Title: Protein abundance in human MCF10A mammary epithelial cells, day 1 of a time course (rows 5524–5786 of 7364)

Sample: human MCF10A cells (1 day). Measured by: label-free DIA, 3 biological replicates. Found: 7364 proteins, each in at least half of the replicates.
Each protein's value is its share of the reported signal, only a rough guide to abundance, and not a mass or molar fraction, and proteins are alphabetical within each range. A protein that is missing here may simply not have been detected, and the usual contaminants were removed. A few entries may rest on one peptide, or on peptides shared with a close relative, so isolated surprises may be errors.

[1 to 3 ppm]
Gene name	Protein
ABAT	4-aminobutyrate aminotransferase, mitochondrial
ABCC10	ATP-binding cassette sub-family C member 10
ACTR5	Actin-related protein 5
ACTR8	Actin-related protein 8
ADAP1	Arf-GAP with dual PH domain-containing protein 1
ADGRG1	Adhesion G-protein coupled receptor G1
ADO	2-aminoethanethiol dioxygenase
AGA	N(4)-(beta-N-acetylglucosaminyl)-L-asparaginase
AGFG2	Arf-GAP domain and FG repeat-containing protein 2
AIRIM	AFG2-interacting ribosome maturation factor
ALDOB	Fructose-bisphosphate aldolase B
AMD1	S-adenosylmethionine decarboxylase proenzyme
ANAPC15	Anaphase-promoting complex subunit 15
ANKRD22	Ankyrin repeat domain-containing protein 22
ANKRD39	Ankyrin repeat domain-containing protein 39
AP4S1	AP-4 complex subunit sigma-1
ARVCF	Splicing regulator ARVCF
ASB6	Ankyrin repeat and SOCS box protein 6
ATF7	Cyclic AMP-dependent transcription factor ATF-7
ATP2A3	Sarcoplasmic/endoplasmic reticulum calcium ATPase 3
B3GNT2	N-acetyllactosaminide beta-1,3-N-acetylglucosaminyltransferase 2
B4GALT7	Beta-1,4-galactosyltransferase 7
BCKDHB	2-oxoisovalerate dehydrogenase subunit beta, mitochondrial
BCL7C	B-cell CLL/lymphoma 7 protein family member C
BECN1	Beclin-1
BIN3	Bridging integrator 3
BLOC1S1	Biogenesis of lysosome-related organelles complex 1 subunit 1
BLOC1S4	Biogenesis of lysosome-related organelles complex 1 subunit 4
BLOC1S5	Biogenesis of lysosome-related organelles complex 1 subunit 5
BOLA3	BolA-like protein 3
BRD3	Bromodomain-containing protein 3
C5orf24	UPF0461 protein C5orf24
C6orf120	UPF0669 protein C6orf120
C6orf89	Bombesin receptor-activated protein C6orf89
CACUL1	CDK2-associated and cullin domain-containing protein 1
CAMSAP1	Calmodulin-regulated spectrin-associated protein 1
CBR4	3-oxoacyl-[acyl-carrier-protein] reductase
CDC37L1	Hsp90 co-chaperone Cdc37-like 1
CDK18	Cyclin-dependent kinase 18
CENPC	Centromere protein C
CEP41	Centrosomal protein of 41 kDa
CES2	Cocaine esterase
CHPF	Chondroitin sulfate synthase 2
CHPT1	Cholinephosphotransferase 1
CNNM4	Metal transporter CNNM4
COMMD3-BMI1	COMMD3-BMI1 readthrough
CYB561D2	Transmembrane reductase CYB561D2
CYBC1	Cytochrome b-245 chaperone 1
DAP	Death-associated protein 1
DDA1	DET1- and DDB1-associated protein 1
DHRSX	Polyprenol dehydrogenase
DLG3	Disks large homolog 3
DLG5	Disks large homolog 5
DMAC2	Distal membrane-arm assembly complex protein 2
DNAAF2	Protein kintoun
DNAJC15	DnaJ homolog subfamily C member 15
DNMBP	Dynamin-binding protein
DPM3	Dolichol-phosphate mannosyltransferase subunit 3
DTL	Denticleless protein homolog
DUSP14	Dual specificity protein phosphatase 14
DYM	Dymeclin
E2F3	Transcription factor E2F3
ERCC5	DNA excision repair protein ERCC-5
ERCC6	DNA excision repair protein ERCC-6
ESRRA	Steroid hormone receptor ERR1
ESS2	Splicing factor ESS-2 homolog
EXT2	Exostosin-2
FAM169A	Soluble lamin-associated protein of 75 kDa
FAM210A	Protein FAM210A
FAM241B	Protein FAM241B
FAM3A	Protein FAM3A
FAM50B	Protein FAM50B
FANCD2	Fanconi anemia group D2 protein
FBRSL1	Fibrosin-1-like protein
FBXL6	F-box/LRR-repeat protein 6
FBXO31	F-box only protein 31
FBXO4	F-box only protein 4
FCHSD1	F-BAR and double SH3 domains protein 1
FOSL2	Fos-related antigen 2
FOXO3	Forkhead box protein O3
FRMD8	FERM domain-containing protein 8
FRY	Protein furry homolog
FUT5/FUT3/FUT6	4-galactosyl-N-acetylglucosaminide 3-alpha-L-fucosyltransferase FUT5
GABARAP	Gamma-aminobutyric acid receptor-associated protein
GALM	Galactose mutarotase
GALT	Galactose-1-phosphate uridylyltransferase
GDE1	Glycerophosphodiester phosphodiesterase 1
GDPD3	Lysophospholipase D GDPD3
GET1	Guided entry of tail-anchored proteins factor 1
GGA3	ADP-ribosylation factor-binding protein GGA3
GINS1	DNA replication complex GINS protein PSF1
GPAT4	Glycerol-3-phosphate acyltransferase 4
GPATCH2	G patch domain-containing protein 2
GPR108	Protein GPR108
GSE1	Genetic suppressor element 1
GTF2A2	Transcription initiation factor IIA subunit 2
HAUS3	HAUS augmin-like complex subunit 3
HGFAC	Hepatocyte growth factor activator serine protease
HIRA	Protein HIRA
HOMER1	Homer protein homolog 1
HUS1	Checkpoint protein HUS1
IGSF8	Immunoglobulin superfamily member 8
INO80E	INO80 complex subunit E
INTS12	Integrator complex subunit 12
KATNAL1	Katanin p60 ATPase-containing subunit A-like 1
KBTBD4	Kelch repeat and BTB domain-containing protein 4
KCMF1	E3 ubiquitin-protein ligase KCMF1
KCNAB2	Voltage-gated potassium channel subunit beta-2
KCTD15	BTB/POZ domain-containing protein KCTD15
KDELR3	ER lumen protein-retaining receptor 3
KIAA1191	Putative monooxygenase p33MONOX
KLF16	Krueppel-like factor 16
KLHL42	Kelch-like protein 42
L1RE1	LINE-1 retrotransposable element ORF1 protein
LENG9	Leukocyte receptor cluster member 9
LPXN	Leupaxin
LRP10	Low-density lipoprotein receptor-related protein 10
LRRC8D	Volume-regulated anion channel subunit LRRC8D
LSM7	U6 snRNA-associated Sm-like protein LSm7
LY6K	Lymphocyte antigen 6K
MAP3K2	Mitogen-activated protein kinase kinase kinase 2
MCUB	Calcium uniporter regulatory subunit MCUb, mitochondrial
MCUR1	Mitochondrial calcium uniporter regulator 1
MED19	Mediator of RNA polymerase II transcription subunit 19
MED21	Mediator of RNA polymerase II transcription subunit 21
MED22	Mediator of RNA polymerase II transcription subunit 22
MED6	Mediator of RNA polymerase II transcription subunit 6
METTL2B	tRNA N(3)-cytidine methyltransferase METTL2B
MGRN1	E3 ubiquitin-protein ligase MGRN1
Mgu	Uroporphyrinogen-III synthase
MID1IP1	Mid1-interacting protein 1
MLH3	DNA mismatch repair protein Mlh3
MMP19	Matrix metalloproteinase-19
MORC3	MORC family CW-type zinc finger protein 3
MPP1	55 kDa erythrocyte membrane protein
MPP7	MAGUK p55 subfamily member 7
MPV17L2	Mpv17-like protein 2
MRM1	rRNA methyltransferase 1, mitochondrial
MRPL51	Large ribosomal subunit protein mL51
MRPS12	Small ribosomal subunit protein uS12m
MTARC1	Mitochondrial amidoxime-reducing component 1
MTFP1	Mitochondrial fission process protein 1
MTX3	Metaxin-3
MYC	Myc proto-oncogene protein
MYL6B	Myosin light chain 6B
NAA40	N-alpha-acetyltransferase 40
NAA80	N-alpha-acetyltransferase 80
NABP2	SOSS complex subunit B1
NAF1	H/ACA ribonucleoprotein complex non-core subunit NAF1
NCBP2AS2	Protein NCBP2AS2
NDRG2	Protein NDRG2
NDUFA1	NADH dehydrogenase [ubiquinone] 1 alpha subcomplex subunit 1
NDUFB7	NADH dehydrogenase [ubiquinone] 1 beta subcomplex subunit 7
NGLY1	Peptide-N(4)-(N-acetyl-beta-glucosaminyl)asparagine amidase
NKIRAS2	NF-kappa-B inhibitor-interacting Ras-like protein 2
NPRL3	GATOR1 complex protein NPRL3
NR2F6	Nuclear receptor subfamily 2 group F member 6
OSGEPL1	tRNA N6-adenosine threonylcarbamoyltransferase, mitochondrial
OSMR	Oncostatin-M-specific receptor subunit beta
OTUB2	Ubiquitin thioesterase OTUB2
PCIF1	mRNA (2'-O-methyladenosine-N(6)-)-methyltransferase
PCLAF	PCNA-associated factor
PCTP	Phosphatidylcholine transfer protein
PEX3	Peroxisomal biogenesis factor 3
PHF12	PHD finger protein 12
PHF3	PHD finger protein 3
PISD	Phosphatidylserine decarboxylase
PLCD1	1-phosphatidylinositol 4,5-bisphosphate phosphodiesterase delta-1
POLR2F	DNA-directed RNA polymerases I, II, and III subunit RPABC2
POLR3K	DNA-directed RNA polymerase III subunit RPC10
POSTN	Periostin
PPP4R3B	Serine/threonine-protein phosphatase 4 regulatory subunit 3B
PPTC7	Protein phosphatase PTC7 homolog
PRAG1	Inactive tyrosine-protein kinase PRAG1
PRKRIP1	PRKR-interacting protein 1
PRSS8	Prostasin
PRXL2B	Prostamide/prostaglandin F synthase
PTEN	Phosphatidylinositol 3,4,5-trisphosphate 3-phosphatase and dual-specificity protein phosphatase PTEN
PTPRG	Receptor-type tyrosine-protein phosphatase gamma
PWWP2A	PWWP domain-containing protein 2A
RAB24	Ras-related protein Rab-24
RAI1	Retinoic acid-induced protein 1
RALGAPA1	Ral GTPase-activating protein subunit alpha-1
RAPGEF1	Rap guanine nucleotide exchange factor 1
RBM45	RNA-binding protein 45
RCCD1	RCC1 domain-containing protein 1
REL	Proto-oncogene c-Rel
RFTN1	Raftlin
RFX5	DNA-binding protein RFX5
RHOF	Rho-related GTP-binding protein RhoF
RNF126	E3 ubiquitin-protein ligase RNF126
SCAP	Sterol regulatory element-binding protein cleavage-activating protein
SEC22A	Vesicle-trafficking protein SEC22a
SEMA4C	Semaphorin-4C
SEPHS2	Selenide, water dikinase 2
SERPINE2	Glia-derived nexin
SETD1A	Histone-lysine N-methyltransferase SETD1A
SFXN2	Sideroflexin-2
SGSM3	Small G protein signaling modulator 3
SIPA1L3	Signal-induced proliferation-associated 1-like protein 3
SKA3	Spindle and kinetochore-associated protein 3
SLC19A1	Reduced folate transporter
SLC27A2	Long-chain fatty acid transport protein 2
SLC35F2	Solute carrier family 35 member F2
SLC46A1	Proton-coupled folate transporter
SLC9A6	Sodium/hydrogen exchanger 6
SOX15	Transcription factor SOX-15
STEEP1	STING ER exit protein
SULT1E1	Sulfotransferase 1E1
SURF1	Surfeit locus protein 1
TAB2	TGF-beta-activated kinase 1 and MAP3K7-binding protein 2
TAF10	Transcription initiation factor TFIID subunit 10
TAF7	Transcription initiation factor TFIID subunit 7
TBC1D1	TBC1 domain family member 1
TDG	G/T mismatch-specific thymine DNA glycosylase
TENT4B	Terminal nucleotidyltransferase 4B
TGFB1I1	Transforming growth factor beta-1-induced transcript 1 protein
THBD	Thrombomodulin
TIMM10B	Mitochondrial import inner membrane translocase subunit Tim10 B
TM7SF3	Transmembrane 7 superfamily member 3
TMEM106B	Transmembrane protein 106B
TMEM132A	Transmembrane protein 132A
TMEM179B	Transmembrane protein 179B
TMEM184C	Transmembrane protein 184C
TMEM223	Transmembrane protein 223
TMEM230	Transmembrane protein 230
TNRC6B	Trinucleotide repeat-containing gene 6B protein
TOMM6	Mitochondrial import receptor subunit TOM6 homolog
TOP3B	DNA topoisomerase 3-beta-1
TOR2A	Torsin-2A
TOR4A	Torsin-4A
TRIM5	Tripartite motif-containing protein 5
TRIM65	E3 ubiquitin-protein ligase TRIM65
TRIM7	E3 ubiquitin-protein ligase TRIM7
TRIP12	E3 ubiquitin-protein ligase TRIP12
TRMU	Mitochondrial tRNA-specific 2-thiouridylase 1
TRPS1	Zinc finger transcription factor Trps1
TSPYL5	Testis-specific Y-encoded-like protein 5
TXNL4B	Thioredoxin-like protein 4B
UBE2J1	Ubiquitin-conjugating enzyme E2 J1
UBR3	E3 ubiquitin-protein ligase UBR3
USP16	Ubiquitin carboxyl-terminal hydrolase 16
USP28	Ubiquitin carboxyl-terminal hydrolase 28
USP36	Ubiquitin carboxyl-terminal hydrolase 36
VASN	Vasorin
VPS72	Vacuolar protein sorting-associated protein 72 homolog
WASHC3	WASH complex subunit 3
WDFY2	WD repeat and FYVE domain-containing protein 2
WDR54	WD repeat-containing protein 54
WDR59	GATOR2 complex protein WDR59
XYLB	Xylulose kinase
YBEY	Endoribonuclease YbeY
YIPF2	Protein YIPF2
ZCRB1	Zinc finger CCHC-type and RNA-binding motif-containing protein 1
ZFYVE26	Zinc finger FYVE domain-containing protein 26
ZHX3	Zinc fingers and homeoboxes protein 3
ZMAT2	Zinc finger matrin-type protein 2
ZMYM3	Zinc finger MYM-type protein 3
ZMYND11	Zinc finger MYND domain-containing protein 11
ZNF318	Zinc finger protein 318
ZNF384	Zinc finger protein 384
ZWINT	Outer kinetochore KNL1 complex subunit ZWINT
ZYG11B	Protein zyg-11 homolog B